L-threonine 3-dehydrogenase (tdh), Escherichia coli

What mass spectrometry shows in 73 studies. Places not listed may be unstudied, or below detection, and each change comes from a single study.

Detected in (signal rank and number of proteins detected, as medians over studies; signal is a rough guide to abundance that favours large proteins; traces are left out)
- cultured cells (Escherichia coli with Piromyces finnis) — no. 180 of 1600 (1 study)
- cultured cells (Escherichia coli with Escherichia phage hildybeyeler) — no. 420 of 2400 (1 study)
- biofilm — no. 400 of 2100 (2 studies, 360 to 450)
- cultured cells (Escherichia coli with Escherichia virus T7) — no. 490 of 2700 (1 study)
- cultured cells — no. 400 of 1700 (59 studies, middle half 300 to 510)
- adhered cells — no. 390 of 1000 (1 study)
- cultured cells (Escherichia coli with Eggerthella lenta) — no. 730 of 1300 (1 study)
- SNU-C5 cells (Homo sapiens with Escherichia coli) — no. 6200 of 9100 (1 study)

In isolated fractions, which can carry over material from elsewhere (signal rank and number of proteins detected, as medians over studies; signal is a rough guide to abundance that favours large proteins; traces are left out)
- cultured cells, insoluble fraction — no. 120 of 1100 (1 study)
- cultured cells, soluble high molecular weight fraction — no. 210 of 1800 (1 study)

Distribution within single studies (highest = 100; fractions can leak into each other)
- fractions of cultured cells: membrane vesicles 100, membrane vesicles, gradient fraction 8 99, membrane vesicles, gradient fraction 11 90, membrane vesicles, gradient fraction 10 83, down to membrane vesicles, gradient fraction 5 45

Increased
- Escherichia coli K-12 cells | editing-deficient IleRS vs wild-type IleRS, both with clpB deletion and norvaline added | 1.6× (n=4)
- Escherichia coli K-12 cells | norvaline added vs no addition, editing-deficient IleRS with clpB deletion | 3.2× (n=4)
- Escherichia coli K-12 cells | norvaline added vs no addition, editing-deficient IleRS | 2.9× (n=4)
- Escherichia coli K-12 DH5α cells grown in M9LB medium | exponential phase vs lag phase | 1.5× (n=3)
- OOPS interphase (protein-RNA adducts) from UV-cross-linked Escherichia coli K-12 DH5α cells grown in M9LB medium | exponential phase vs lag phase | 1.6× (n=3)
- Escherichia coli BW25113 cells grown in M9 minimal medium | glucose plus casamino acids vs glucose only, wild type | 8.7× (n=3)
- Escherichia coli BW25113 cells grown in M9 minimal medium | glucose plus casamino acids vs glucose only, argR deletion | 5.2× (n=3)
- Escherichia coli cells grown in M9 minimal medium | glucose plus casamino acids vs glucose only, strain LY177 | 6.2× (n=3)
- soluble fraction of E. coli delta metC cells grown in minimal medium to stationary phase | Resc4 expression vs natural metC expression | 2.8× (n=3)
- human SNU-C5 colorectal cancer cells | EPEC-0 infection (2 h) vs uninfected | 14× (n=2)
- human SNU-C5 colorectal cancer cells | EPEC-1 infection (2 h) vs uninfected | 71× (n=2)
- human SNU-C5 colorectal cancer cells | EPEC-2 infection (2 h) vs uninfected | 66× (n=2)
- human SNU-C5 colorectal cancer cells | EPEC-1 TirAA infection (2 h) vs uninfected | 89× (n=2)

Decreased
- Escherichia coli K-12 MG1655 cells grown in MOPS glucose minimal medium | aerobic vs anaerobic growth, wild type | 1.9× (n=3)
- Escherichia coli K-12 cells growing in LB | 90 min outgrowth vs stationary phase (0 min) | 3.5× (n=2)
- extraintestinal pathogenic Escherichia coli strain UTI89 grown in LB to mid-log phase | miaA deletion vs wild type | 1.6× (n=3)
- Escherichia coli K-12 DH5α cells grown in M9LB medium | early stationary phase vs exponential phase | 1.3× (n=3)
- Escherichia coli K-12 MG1655 cells grown in Gutnick minimal medium and nitrogen-starved for 24 h | hfq deletion vs wild type | 2.5× (n=3)
- Escherichia coli ATCC 25922 grown to early stationary phase in Mueller-Hinton broth | nitroxoline-resistant mutant M10 vs wild type | 1.9× (n=4)

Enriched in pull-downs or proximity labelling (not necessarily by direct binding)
- streptavidin pull-downs from wild-type Escherichia coli cell lysate | Ap3A photoaffinity probe with UV vs beads only | 46× (n=3)
- streptavidin pull-downs from wild-type Escherichia coli cell lysate | Ap3A photoaffinity probe vs control compound con-1 | 38× (n=3)
- streptavidin pull-downs from wild-type Escherichia coli cell lysate | Ap3A photoaffinity probe with UV vs without UV | 17× (n=3)
- streptavidin pull-downs from wild-type Escherichia coli cell lysate | Ap3A photoaffinity probe vs probe with excess unlabeled Ap3A competitor | 9.2× (n=3); this study has 4 more such comparisons
- probe-labelled proteins enriched from live Escherichia coli K12 ΔpdxJ cells | PL5 probe enrichment vs DMSO | 2.1× (n=3)
- probe-labelled proteins enriched from live Escherichia coli K12 ΔpdxJ cells | PL8 probe enrichment vs DMSO | 2.5× (n=3)
- pull-downs from Escherichia coli MG1655 lysate with His-tag immobilized DXPS | DXPS pull-down vs blank control | 2.6× (n=3, technical repeats)